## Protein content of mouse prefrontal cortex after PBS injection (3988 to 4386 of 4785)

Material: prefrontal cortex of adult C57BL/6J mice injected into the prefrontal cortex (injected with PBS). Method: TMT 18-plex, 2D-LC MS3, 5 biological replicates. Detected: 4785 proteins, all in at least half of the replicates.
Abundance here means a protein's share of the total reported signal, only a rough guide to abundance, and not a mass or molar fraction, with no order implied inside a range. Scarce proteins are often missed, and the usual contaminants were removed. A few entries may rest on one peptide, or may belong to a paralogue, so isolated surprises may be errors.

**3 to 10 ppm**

| symbol | accession | protein name |
| --- | --- | --- |
| Aaas | P58742 | Aladin |
| Aagab | Q8R2R3 | Alpha- and gamma-adaptin-binding protein p34 |
| Aar2 | Q9D2V5 | Protein AAR2 homolog |
| Abcb10 | Q9JI39 | ATP-binding cassette sub-family B member 10, mitochondrial |
| Abcg2 | Q7TMS5 | Broad substrate specificity ATP-binding cassette transporter ABCG2 |
| Abhd4 | Q8VD66 | (Lyso)-N-acylphosphatidylethanolamine lipase |
| Acy1 | Q99JW2 | Aminoacylase-1 |
| Adarb1 | Q91ZS8 | Double-stranded RNA-specific editase 1 |
| Adck1 | Q9D0L4 | AarF domain-containing protein kinase 1 |
| Adcy6 | Q01341 | Adenylate cyclase type 6 |
| Adipoq | Q60994 | Adiponectin |
| Adnp | Q9Z103 | Activity-dependent neuroprotector homeobox protein |
| Ado | Q6PDY2 | 2-aminoethanethiol dioxygenase |
| Adpgk | Q8VDL4 | ADP-dependent glucokinase |
| Afg1l | Q3V384 | AFG1-like ATPase |
| Afm | O89020 | Afamin |
| Agbl4 | Q09LZ8 | Cytosolic carboxypeptidase 6 |
| Aldh1a2 | Q62148 | Retinal dehydrogenase 2 |
| Alox15 | P39654 | Polyunsaturated fatty acid lipoxygenase ALOX15 |
| Amacr | O09174 | Alpha-methylacyl-CoA racemase |
| Ambp | Q07456 | Protein AMBP |
| Ankhd1 | E9PUR0 | Ankyrin repeat and KH domain-containing 1 |
| Ankrd28 | Q505D1 | Serine/threonine-protein phosphatase 6 regulatory ankyrin repeat subunit A |
| Ankrd29 | D3YVV3 | Ankyrin repeat domain 29 |
| Ankrd40 | Q5SUE8 | Ankyrin repeat domain-containing protein 40 |
| Ap3b1 | Q9Z1T1 | AP-3 complex subunit beta-1 |
| Ap3s1 | Q9DCR2 | AP-3 complex subunit sigma-1 |
| Aplp2 | Q06335 | Amyloid beta precursor like protein 2 |
| Apoc1 | P34928 | Apolipoprotein C-I |
| Appl2 | Q8K3G9 | DCC-interacting protein 13-beta |
| Arhgap12 | Q8C0D4 | Rho GTPase-activating protein 12 |
| Arhgap45 | Q3TBD2 | Rho GTPase-activating protein 45 |
| Arhgef10l | A2AWP8 | Rho guanine nucleotide exchange factor 10-like protein |
| Arl15 | Q8BGR6 | ADP-ribosylation factor-like protein 15 |
| Arnt2 | Q61324 | Aryl hydrocarbon receptor nuclear translocator 2 |
| Arpin | Q9D0A3 | Arpin |
| Asphd1 | Q2TA57 | Aspartate beta-hydroxylase domain-containing protein 1 |
| Asphd2 | Q80VP9 | Aspartate beta-hydroxylase domain-containing protein 2 |
| Ate1 | Q9Z2A5 | Arginyl-tRNA--protein transferase 1 |
| Atp9b | P98195 | Probable phospholipid-transporting ATPase IIB |
| Azgp1 | Q64726 | Zinc-alpha-2-glycoprotein |
| Bbs1 | Q3V3N7 | BBSome complex member BBS1 |
| Bcam | Q9R069 | Basal cell adhesion molecule |
| Bckdha | P50136 | 2-oxoisovalerate dehydrogenase subunit alpha, mitochondrial |
| Bcl7b | Q921K9 | B-cell CLL/lymphoma 7 protein family member B |
| Bltp1 | A2AAE1 | Bridge-like lipid transfer protein family member 1 |
| Bpnt2 | Q80V26 | Golgi-resident adenosine 3',5'-bisphosphate 3'-phosphatase |
| Brd4 | Q9ESU6 | Bromodomain-containing protein 4 |
| Brinp2 | Q6DFY8 | BMP/retinoic acid-inducible neural-specific protein 2 |
| C2cd5 | Q7TPS5 | C2 domain-containing protein 5 |
| Cab39l | Q9DB16 | Calcium-binding protein 39-like |
| Cacna1i | E9Q7P2 | Voltage-dependent T-type calcium channel subunit alpha |
| Camlg | P49070 | Guided entry of tail-anchored proteins factor CAMLG |
| Casp1 | P29452 | Caspase-1 |
| Ccdc28a | Q8CEI3 | Coiled-coil domain-containing 28A |
| Cd93 | O89103 | Complement component C1q receptor |
| Cdk11b | P24788 | Cyclin-dependent kinase 11B |
| Cdk13 | Q69ZA1 | Cyclin-dependent kinase 13 |
| Cdk16 | Q04735 | Cyclin-dependent kinase 16 |
| Cdkn2aip | Q8BI72 | CDKN2A-interacting protein |
| Cds1 | P98191 | Phosphatidate cytidylyltransferase 1 |
| Chp1 | P61022 | Calcineurin B homologous protein 1 |
| Clpb | Q60649 | Mitochondrial disaggregase |
| Cnnm1 | Q0GA42 | Metal transporter CNNM1 |
| Cnnm4 | Q69ZF7 | Metal transporter CNNM4 |
| Cntn6 | Q9JMB8 | Contactin-6 |
| Cog1 | Q9Z160 | Conserved oligomeric Golgi complex subunit 1 |
| Cog5 | Q8C0L8 | Conserved oligomeric Golgi complex subunit 5 |
| Cog6 | Q8R3I3 | Conserved oligomeric Golgi complex subunit 6 |
| Col4a3 | Q9QZS0 | Collagen alpha-3(IV) chain |
| Commd2 | Q8BXC6 | COMM domain-containing protein 2 |
| Coq8a | Q60936 | Atypical kinase COQ8A, mitochondrial |
| Cpne9 | Q1RLL3 | Copine-9 |
| Cracd | Q5PR69 | Capping protein-inhibiting regulator of actin dynamics |
| Crp | P14847 | C-reactive protein |
| Crppa | Q5RJG7 | D-ribitol-5-phosphate cytidylyltransferase |
| Csf1r | P09581 | Macrophage colony-stimulating factor 1 receptor |
| Csmd1 | Q923L3 | CUB and sushi domain-containing protein 1 |
| Cstf2 | Q8BIQ5 | Cleavage stimulation factor subunit 2 |
| Cstf3 | Q99LI7 | Cleavage stimulation factor subunit 3 |
| Ctdp1 | Q7TSG2 | RNA polymerase II subunit A C-terminal domain phosphatase |
| Ctsf | Q9R013 | Cathepsin F |
| Ctsl | P06797 | Procathepsin L |
| Cuedc2 | Q9CXX9 | CUE domain-containing protein 2 |
| Cutc | Q9D8X1 | Copper homeostasis protein cutC homolog |
| Cwc15 | Q9JHS9 | Spliceosome-associated protein CWC15 homolog |
| Cyp20a1 | Q8BKE6 | Cytochrome P450 20A1 |
| Cyp2d22 | Q9JKY7 | Cytochrome P450 |
| Dcaf11 | Q91VU6 | DDB1- and CUL4-associated factor 11 |
| Ddr1 | Q03146 | Epithelial discoidin domain-containing receptor 1 |
| Dennd11 | Q3UHG7 | DENN domain-containing protein 11 |
| Dennd5b | A2RSQ0 | DENN domain-containing protein 5B |
| Depdc5 | P61460 | GATOR1 complex protein DEPDC5 |
| Dhfr | P00375 | Dihydrofolate reductase |
| Dhps | Q3TXU5 | Deoxyhypusine synthase |
| Dhrs11 | Q3U0B3 | Dehydrogenase/reductase SDR family member 11 |
| Dhx36 | Q8VHK9 | ATP-dependent DNA/RNA helicase DHX36 |
| Dhx57 | Q6P5D3 | Putative ATP-dependent RNA helicase DHX57 |
| Disp2 | Q8CIP5 | Protein dispatched homolog 2 |
| Dnajc10 | Q9DC23 | DnaJ homolog subfamily C member 10 |
| Doc2a | Q7TNF0 | Double C2-like domain-containing protein alpha |
| Dock10 | Q8BZN6 | Dedicator of cytokinesis protein 10 |
| Dop1b | Q3UHQ6 | Protein DOP1B |
| Dpf2 | Q61103 | Zinc finger protein ubi-d4 |
| Dyrk1a | Q61214 | Dual specificity tyrosine-phosphorylation-regulated kinase 1A |
| Ear2 | P97425 | Eosinophil cationic protein 2 |
| Ecsit | Q9QZH6 | Evolutionarily conserved signaling intermediate in Toll pathway, mitochondrial |
| Entpd5 | Q9WUZ9 | Ectonucleoside triphosphate diphosphohydrolase 5 |
| Epha7 | Q61772 | Ephrin type-A receptor 7 |
| Ephb2 | P54763 | Ephrin type-B receptor 2 |
| Ephb3 | P54754 | Ephrin type-B receptor 3 |
| Ephb6 | O08644 | Ephrin type-B receptor 6 |
| Esyt1 | Q3U7R1 | Extended synaptotagmin-1 |
| Exoc6 | Q8R313 | Exocyst complex component 6 |
| Extl2 | Q9ES89 | Exostosin-like 2 |
| Fam98a | Q3TJZ6 | Protein FAM98A |
| Fbxl20 | Q9CZV8 | F-box/LRR-repeat protein 20 |
| Fermt3 | Q8K1B8 | Fermitin family homolog 3 |
| Fetub | Q9QXC1 | Fetuin-B |
| Fhip2a | Q8CDM8 | FHF complex subunit HOOK interacting protein 2A |
| Fmn2 | Q9JL04 | Formin-2 |
| Fubp3 | Q3TIX6 | Far upstream element (FUSE)-binding protein 3 |
| Fxr2 | Q9WVR4 | RNA-binding protein FXR2 |
| G3bp1 | P97855 | Ras GTPase-activating protein-binding protein 1 |
| Gatb | Q99JT1 | Glutamyl-tRNA(Gln) amidotransferase subunit B, mitochondrial |
| Gbp2 | Q9Z0E6 | Guanylate-binding protein 2 |
| Gcat | O88986 | 2-amino-3-ketobutyrate coenzyme A ligase, mitochondrial |
| Get1 | Q8K0D7 | Guided entry of tail-anchored proteins factor 1 |
| Glrx2 | Q923X4 | Glutaredoxin-2, mitochondrial |
| Gmfg | Q9ERL7 | Glia maturation factor gamma |
| Gnb3 | Q61011 | Guanine nucleotide-binding protein G(I)/G(S)/G(T) subunit beta-3 |
| Golm2 | Q6P2L7 | Protein GOLM2 |
| Golph3 | Q9CRA5 | Golgi phosphoprotein 3 |
| Gpt | Q8QZR5 | Alanine aminotransferase 1 |
| Grik2 | P39087 | Glutamate receptor ionotropic, kainate 2 |
| Grm8 | P47743 | Metabotropic glutamate receptor 8 |
| Grn | P28798 | Progranulin |
| Gstt1 | Q64471 | Glutathione S-transferase theta-1 |
| H2-L | P01897 | H-2 class I histocompatibility antigen, L-D alpha chain |
| H2-Q10 | P01898 | H-2 class I histocompatibility antigen, Q10 alpha chain |
| H2-Q7 | P14429 | H-2 class I histocompatibility antigen, Q7 alpha chain |
| Hbs1l | Q69ZS7 | HBS1-like protein |
| Hck | P08103 | Tyrosine-protein kinase HCK |
| Hdhd5 | Q91WM2 | Haloacid dehalogenase-like hydrolase domain-containing 5 |
| Hk3 | Q3TRM8 | Hexokinase-3 |
| Hmgn3 | Q9DCB1 | High mobility group nucleosome-binding domain-containing protein 3 |
| Hsd11b1 | P50172 | 11-beta-hydroxysteroid dehydrogenase 1 |
| Hspb8 | Q9JK92 | Heat shock protein beta-8 |
| Iba57 | Q8CAK1 | Iron-sulfur cluster assembly factor IBA57, mitochondrial |
| Ifi204 | P0DOV2 | Interferon-activable protein 204 |
| Ifi47 | Q61635 | GTP-binding protein |
| Ifit2 | Q64112 | Interferon-induced protein with tetratricopeptide repeats 2 |
| Ifit3 | Q64345 | Interferon-induced protein with tetratricopeptide repeats 3 |
| Iigp1 | Q9QZ85 | Interferon-inducible GTPase 1 |
| Ilvbl | Q8BU33 | 2-hydroxyacyl-CoA lyase 2 |
| Impa2 | Q91UZ5 | Inositol monophosphatase 2 |
| Insr | P15208 | Insulin receptor |
| Isoc2a | P85094 | Isochorismatase domain-containing protein 2A |
| Itga1 | Q3V3R4 | Integrin alpha-1 |
| Jcad | Q5DTX6 | Junctional cadherin 5-associated protein |
| Kcna1 | P16388 | Potassium voltage-gated channel subfamily A member 1 |
| Kcna4 | Q61423 | Potassium voltage-gated channel subfamily A member 4 |
| Kcnc1 | P15388 | Voltage-gated potassium channel KCNC1 |
| Kcnd3 | Q9Z0V1 | A-type voltage-gated potassium channel KCND3 |
| Kcnj3 | P63250 | G protein-activated inward rectifier potassium channel 1 |
| Kctd10 | Q922M3 | BTB/POZ domain-containing adapter for CUL3-mediated RhoA degradation protein 3 |
| Kctd21 | Q3URF8 | BTB/POZ domain-containing protein KCTD21 |
| Kdm6a | O70546 | Lysine-specific demethylase 6A |
| Kdsr | Q6GV12 | 3-ketodihydrosphingosine reductase |
| Kif21b | Q9QXL1 | Kinesin-like protein KIF21B |
| Kif3c | O35066 | Kinesin-like protein KIF3C |
| Ksr1 | Q61097 | Kinase suppressor of Ras 1 |
| Lama2 | Q60675 | Laminin subunit alpha-2 |
| Lama4 | P97927 | Laminin subunit alpha-4 |
| Lamtor2 | Q9JHS3 | Ragulator complex protein LAMTOR2 |
| Larp4b | Q6A0A2 | La-related protein 4B |
| Limk1 | P53668 | LIM domain kinase 1 |
| Lmtk2 | Q3TYD6 | Serine/threonine-protein kinase LMTK2 |
| Lpin2 | Q99PI5 | Phosphatidate phosphatase LPIN2 |
| Lrrtm4 | Q80XG9 | Leucine-rich repeat transmembrane neuronal protein 4 |
| Lsm12 | Q9D0R8 | Protein LSM12 |
| Luc7l2 | Q7TNC4 | Putative RNA-binding protein Luc7-like 2 |
| Luzp1 | Q8R4U7 | Leucine zipper protein 1 |
| Magee1 | Q6PCZ4 | Melanoma-associated antigen E1 |
| Magt1 | Q9CQY5 | Dolichyl-diphosphooligosaccharide--protein glycosyltransferase subunit MAGT1 |
| Man2b1 | O09159 | Lysosomal alpha-mannosidase |
| Mast1 | Q9R1L5 | Microtubule-associated serine/threonine-protein kinase 1 |
| Mcoln1 | Q99J21 | Mucolipin-1 |
| Mcts2 | Q9CQ21 | Malignant T-cell-amplified sequence 2 |
| Megf9 | Q8BH27 | Multiple epidermal growth factor-like domains protein 9 |
| Memo1 | Q91VH6 | Protein MEMO1 |
| Mgrn1 | Q9D074 | E3 ubiquitin-protein ligase MGRN1 |
| Mix23 | Q8R3Q6 | Protein MIX23 |
| Mkln1 | O89050 | Muskelin |
| Mmp9 | P41245 | Matrix metalloproteinase-9 |
| Morc3 | F7BJB9 | MORC family CW-type zinc finger protein 3 |
| Mpdz | Q8VBX6 | Multiple PDZ domain protein |
| Mrpl39 | Q9JKF7 | Large ribosomal subunit protein mL39 |
| Mrpl45 | Q9D0Q7 | Large ribosomal subunit protein mL45 |
| Mrpl53 | Q9D1H8 | Large ribosomal subunit protein mL53 |
| mt-Nd2 | P03893 | NADH-ubiquinone oxidoreductase chain 2 |
| Mtatp8 | P03930 | ATP synthase F(0) complex subunit 8 |
| Mtss2 | Q6P9S0 | Protein MTSS 2 |
| Mul1 | Q8VCM5 | Mitochondrial ubiquitin ligase activator of NFKB 1 |
| Mvk | Q9R008 | Mevalonate kinase |
| Naa10 | Q9QY36 | N-alpha-acetyltransferase 10 |
| Naa12 | Q9CQX6 | N-terminal amino-acid N(alpha)-acetyltransferase NatA |
| Nab1 | Q61122 | NGFI-A-binding protein 1 |
| Nacad | Q5SWP3 | NAC-alpha domain-containing protein 1 |
| Ncbp1 | Q3UYV9 | Nuclear cap-binding protein subunit 1 |
| Ncf4 | P97369 | Neutrophil cytosol factor 4 |
| Ndufaf3 | Q9JKL4 | NADH dehydrogenase [ubiquinone] 1 alpha subcomplex assembly factor 3 |
| Ndufaf5 | A2APY7 | Arginine-hydroxylase NDUFAF5, mitochondrial |
| Ndufaf7 | Q9CWG8 | Protein arginine methyltransferase NDUFAF7, mitochondrial |
| Nek7 | Q9ES74 | Serine/threonine-protein kinase Nek7 |
| Nek9 | Q8K1R7 | Serine/threonine-protein kinase Nek9 |
| Nenf | Q9CQ45 | Neudesin |
| Neo1 | P97798 | Neogenin |
| Neto2 | Q8BNJ6 | Neuropilin and tolloid-like protein 2 |
| Nfkb1 | P25799 | Nuclear factor NF-kappa-B p105 subunit |
| Nid1 | P10493 | Nidogen-1 |
| Nkiras1 | Q8CEC5 | NF-kappa-B inhibitor-interacting Ras-like protein 1 |
| Nnt | Q61941 | NAD(P) transhydrogenase, mitochondrial |
| Ntpcr | Q9CQA9 | Cancer-related nucleoside-triphosphatase homolog |
| Nub1 | P54729 | NEDD8 ultimate buster 1 |
| Nudt4 | Q8R2U6 | Diphosphoinositol polyphosphate phosphohydrolase 2 |
| Nup50 | Q9JIH2 | Nuclear pore complex protein Nup50 |
| Nup58 | Q8R332 | Nucleoporin p58/p45 |
| Nup98 | Q6PFD9 | Nuclear pore complex protein Nup98-Nup96 |
| Nxph1 | Q61200 | Neurexophilin-1 |
| Nxt2 | Q3UNA4 | NTF2-related export protein 2 |
| Olfm3 | P63056 | Noelin-3 |
| Os9 | Q8K2C7 | Protein OS-9 |
| Osbpl10 | S4R1M9 | Oxysterol-binding protein-related protein 10 |
| Osbpl3 | Q9DBS9 | Oxysterol-binding protein-related protein 3 |
| Ostf1 | Q62422 | Osteoclast-stimulating factor 1 |
| Oxsm | Q9D404 | 3-oxoacyl-[acyl-carrier-protein] synthase, mitochondrial |
| P01664 | P01664 | Ig kappa chain V-III region CBPC 101 |
| P01756 | P01756 | Ig heavy chain V region MOPC 104E |
| Padi4 | Q9Z183 | Protein-arginine deiminase type-4 |
| Palmd | Q9JHU2 | Palmdelphin |
| Pam16 | Q9CQV1 | Mitochondrial import inner membrane translocase subunit TIM16 |
| Parl | Q5XJY4 | Presenilin-associated rhomboid-like protein, mitochondrial |
| Pcdha4 | O88689 | Protocadherin alpha-4 |
| Pcif1 | P59114 | mRNA (2'-O-methyladenosine-N(6)-)-methyltransferase |
| Pcsk1 | P63239 | Neuroendocrine convertase 1 |
| Pdyn | O35417 | Proenkephalin-B |
| Pex1 | Q5BL07 | Peroxisomal ATPase PEX1 |
| Pfdn1 | Q9CWM4 | Prefoldin subunit 1 |
| Pfkfb2 | P70265 | 6-phosphofructo-2-kinase/fructose-2,6-bisphosphatase 2 |
| Pgm5 | Q8BZF8 | Phosphoglucomutase-like protein 5 |
| Phkb | Q7TSH2 | Phosphorylase b kinase regulatory subunit beta |
| Pigk | Q9CXY9 | GPI-anchor transamidase |
| Pigs | Q6PD26 | GPI-anchor transamidase component PIGS |
| Pik3r2 | O08908 | Phosphatidylinositol 3-kinase regulatory subunit beta |
| Pla2g7 | Q60963 | Platelet-activating factor acetylhydrolase |
| Plcb3 | P51432 | 1-phosphatidylinositol 4,5-bisphosphate phosphodiesterase beta-3 |
| Plrg1 | Q922V4 | Pleiotropic regulator 1 |
| Pmvk | Q9D1G2 | Phosphomevalonate kinase |
| Pnck | Q9QYK9 | Calcium/calmodulin-dependent protein kinase type 1B |
| Pnpla6 | Q3TRM4 | Patatin-like phospholipase domain-containing protein 6 |
| Pogz | Q8BZH4 | Pogo transposable element with ZNF domain |
| Polr2b | Q8CFI7 | DNA-directed RNA polymerase II subunit RPB2 |
| Polr2c | P97760 | DNA-directed RNA polymerase II subunit RPB3 |
| Porcn | Q9JJJ7 | Protein-serine O-palmitoleoyltransferase porcupine |
| Ppp4r3a | Q6P2K6 | Serine/threonine-protein phosphatase 4 regulatory subunit 3A |
| Ppp6r1 | Q7TSI3 | Serine/threonine-protein phosphatase 6 regulatory subunit 1 |
| Prdx4 | O08807 | Peroxiredoxin-4 |
| Prickle1 | Q3U5C7 | Prickle-like protein 1 |
| Prkg2 | Q61410 | cGMP-dependent protein kinase 2 |
| Pros1 | Q08761 | Vitamin K-dependent protein S |
| Prr36 | E9PV26 | Proline-rich 36 |
| Prtn3 | Q61096 | Myeloblastin |
| Psmd10 | Q9Z2X2 | 26S proteasome non-ATPase regulatory subunit 10 |
| Ptcd2 | Q8R3K3 | Pentatricopeptide repeat-containing protein 2, mitochondrial |
| Ptgr1 | Q91YR9 | Prostaglandin reductase 1 |
| Ptpmt1 | Q66GT5 | Phosphatidylglycerophosphatase and protein-tyrosine phosphatase 1 |
| Ptpre | P49446 | Receptor-type tyrosine-protein phosphatase epsilon |
| Ptprn | Q60673 | Receptor-type tyrosine-protein phosphatase-like N |
| Q3TQI7 | Q3TQI7 | Splicing factor C9orf78 homolog |
| Q5EBG8 | Q5EBG8 | Uncharacterized protein C1orf50 homolog |
| Q8WUR0 | Q8WUR0 | Protein C19orf12 homolog |
| Qrsl1 | Q9CZN8 | Glutamyl-tRNA(Gln) amidotransferase subunit A, mitochondrial |
| Rab27a | Q9ERI2 | Ras-related protein Rab-27A |
| Rab30 | Q923S9 | Ras-related protein Rab-30 |
| Rac2 | Q05144 | Ras-related C3 botulinum toxin substrate 2 |
| Rad21 | Q61550 | Double-strand-break repair protein rad21 homolog |
| Ranbp6 | Q8BIV3 | Ran-binding protein 6 |
| Rars2 | Q3U186 | Probable arginine--tRNA ligase, mitochondrial |
| Rasip1 | Q3U0S6 | Ras-interacting protein 1 |
| Rbfox3 | Q8BIF2 | RNA binding protein fox-1 homolog 3 |
| Rbm25 | B2RY56 | RNA-binding protein 25 |
| Rgma | Q6PCX7 | Repulsive guidance molecule A |
| Rgs10 | Q9CQE5 | Regulator of G-protein signaling 10 |
| Rgs20 | Q9QZB1 | Regulator of G-protein signaling 20 |
| Rhot2 | Q8JZN7 | Mitochondrial Rho GTPase 2 |
| Rims2 | Q9EQZ7 | Regulating synaptic membrane exocytosis protein 2 |
| Rnase4 | Q9JJH1 | Ribonuclease 4 |
| Rnf123 | Q5XPI3 | E3 ubiquitin-protein ligase RNF123 |
| Rp1l1 | Q8CGM2 | Retinitis pigmentosa 1-like 1 protein |
| Rps6ka3 | P18654 | Ribosomal protein S6 kinase alpha-3 |
| Rps6ka5 | Q8C050 | Ribosomal protein S6 kinase alpha-5 |
| Rps6kb1 | Q8BSK8 | Ribosomal protein S6 kinase beta-1 |
| Rtkn | Q8C6B2 | Rhotekin |
| Rtn4r | Q99PI8 | Reticulon-4 receptor |
| Rundc3b | Q6PDC0 | RUN domain-containing protein 3B |
| S1pr1 | O08530 | Sphingosine 1-phosphate receptor 1 |
| Saa2 | P05367 | Serum amyloid A-2 protein |
| Samd9l | Q69Z37 | Sterile alpha motif domain-containing protein 9-like |
| Sat2 | Q6P8J2 | Thialysine N-epsilon-acetyltransferase |
| Sbno1 | Q689Z5 | Protein strawberry notch homolog 1 |
| Sdf2l1 | Q9ESP1 | Stromal cell-derived factor 2-like protein 1 |
| Sdhd | Q9CXV1 | Succinate dehydrogenase [ubiquinone] cytochrome b small subunit, mitochondrial |
| Sec23b | Q9D662 | Protein transport protein Sec23B |
| Sec23ip | Q6NZC7 | SEC23-interacting protein |
| Selenot | P62342 | Thioredoxin reductase-like selenoprotein T |
| Serinc1 | Q9QZI8 | Serine incorporator 1 |
| Serpina6 | Q06770 | Corticosteroid-binding globulin |
| Serpinb8 | O08800 | Serpin B8 |
| Serpind1 | P49182 | Heparin cofactor 2 |
| Serpine2 | Q07235 | Glia-derived nexin |
| Serping1 | P97290 | Plasma protease C1 inhibitor |
| Sf3a2 | Q62203 | Splicing factor 3A subunit 2 |
| Sh2b1 | Q91ZM2 | SH2B adapter protein 1 |
| Sin3a | Q60520 | Paired amphipathic helix protein Sin3a |
| Sirt3 | Q8R104 | NAD-dependent protein deacetylase sirtuin-3 |
| Sirt5 | Q8K2C6 | NAD-dependent protein deacylase sirtuin-5, mitochondrial |
| Slc12a9 | Q99MR3 | Solute carrier family 12 member 9 |
| Slc25a44 | Q8BGF9 | Solute carrier family 25 member 44 |
| Slc29a1 | Q9JIM1 | Equilibrative nucleoside transporter 1 |
| Slc39a12 | Q5FWH7 | Zinc transporter ZIP12 |
| Slc4a7 | Q8BTY2 | Sodium bicarbonate cotransporter 3 |
| Slc6a9 | P28571 | Sodium- and chloride-dependent glycine transporter 1 |
| Slx9 | P58468 | Ribosome biogenesis protein SLX9 homolog |
| Smad4 | P97471 | Mothers against decapentaplegic homolog 4 |
| Smarcc1 | P97496 | SWI/SNF complex subunit SMARCC1 |
| Smndc1 | Q8BGT7 | Survival of motor neuron-related-splicing factor 30 |
| Sncg | Q9Z0F7 | Gamma-synuclein |
| Snrk | Q8VDU5 | SNF-related serine/threonine-protein kinase |
| Snx32 | Q80ZJ7 | Sorting nexin-32 |
| Spast | Q9QYY8 | Spastin |
| Spns1 | Q8R0G7 | Protein spinster homolog 1 |
| Spp1 | P10923 | Osteopontin |
| Ssrp1 | Q08943 | FACT complex subunit SSRP1 |
| St3gal5 | O88829 | Lactosylceramide alpha-2,3-sialyltransferase |
| Stambp | Q9CQ26 | STAM-binding protein |
| Stat2 | Q9WVL2 | Signal transducer and activator of transcription 2 |
| Stau1 | Q9Z108 | Double-stranded RNA-binding protein Staufen homolog 1 |
| Sun1 | Q9D666 | SUN domain-containing protein 1 |
| Synm | Q70IV5 | Synemin |
| Syt13 | Q9EQT6 | Synaptotagmin-13 |
| Syt3 | O35681 | Synaptotagmin-3 |
| Tax1bp1 | Q3UKC1 | Tax1-binding protein 1 homolog |
| Tbc1d15 | Q9CXF4 | TBC1 domain family member 15 |
| Tbc1d22a | Q8R5A6 | TBC1 domain family member 22A |
| Tbl2 | Q9R099 | Transducin beta-like protein 2 |
| Tcirg1 | Q9JHF5 | V-type proton ATPase subunit a |
| Tfip11 | Q9ERA6 | Tuftelin-interacting protein 11 |
| Tgoln1 | Q62313 | Trans-Golgi network integral membrane protein 1 |
| Th | P24529 | Tyrosine 3-monooxygenase |
| Thbs1 | P35441 | Thrombospondin-1 |
| Thoc2 | B1AZI6 | THO complex subunit 2 |
| Timm8a1 | Q9WVA2 | Mitochondrial import inner membrane translocase subunit Tim8 A |
| Tinagl1 | Q99JR5 | Tubulointerstitial nephritis antigen-like |
| Tlcd4 | Q8CGF5 | TLC domain-containing protein 4 |
| Tmcc1 | Q69ZZ6 | Transmembrane and coiled-coil domains protein 1 |
| Tmem19 | Q91W52 | Transmembrane protein 19 |
| Tmem214 | Q8BM55 | Transmembrane protein 214 |
| Tmem222 | Q8BVA2 | Transmembrane protein 222 |
| Tom1l1 | Q923U0 | TOM1-like protein 1 |
| Tpbg | Q9Z0L0 | Trophoblast glycoprotein |
| Tra2a | Q6PFR5 | Transformer-2 protein homolog alpha |
| Trappc2 | Q9CQP2 | Trafficking protein particle complex subunit 2 |
| Trhde | Q8K093 | Thyrotropin-releasing hormone-degrading ectoenzyme |
| Trim25 | Q61510 | E3 ubiquitin/ISG15 ligase TRIM25 |
| Trip4 | Q9QXN3 | Activating signal cointegrator 1 |
| Trmt10c | Q3UFY8 | tRNA methyltransferase 10 homolog C |
| Trmt112 | Q9DCG9 | Multifunctional methyltransferase subunit TRM112-like protein |
| Tspan13 | Q9D8C2 | Tetraspanin-13 |
| Ttc5 | Q99LG4 | Tetratricopeptide repeat protein 5 |
| Ttc9 | Q3V038 | Tetratricopeptide repeat protein 9A |
| Ttpal | Q9D3D0 | Alpha-tocopherol transfer protein-like |
| Tubgcp3 | P58854 | Gamma-tubulin complex component 3 |
| Txndc17 | Q9CQM5 | Thioredoxin domain-containing protein 17 |
| Tyro3 | P55144 | Tyrosine-protein kinase receptor TYRO3 |
| U2af1 | Q9D883 | Splicing factor U2AF 35 kDa subunit |
| Ubac1 | Q8VDI7 | Ubiquitin-associated domain-containing protein 1 |
| Ubap1 | Q8BH48 | Ubiquitin-associated protein 1 |
| Ubap2 | Q91VX2 | Ubiquitin-associated protein 2 |
| Ube2g1 | P62254 | Ubiquitin-conjugating enzyme E2 G1 |
| Ubp1 | Q811S7 | Upstream-binding protein 1 |
| Ubqln4 | Q99NB8 | Ubiquilin-4 |
| Ubxn2b | Q0KL01 | UBX domain-containing protein 2B |
| Usp12 | Q9D9M2 | Ubiquitin carboxyl-terminal hydrolase 12 |
| Usp39 | Q3TIX9 | Ubiquitin carboxyl-terminal hydrolase 39 |
| Usp46 | P62069 | Ubiquitin carboxyl-terminal hydrolase 46 |
| Wdr91 | Q7TMQ7 | WD repeat-containing protein 91 |
| Yif1b | Q9CX30 | Protein YIF1B |
| Zswim8 | Q3UHH1 | Zinc finger SWIM domain-containing protein 8 |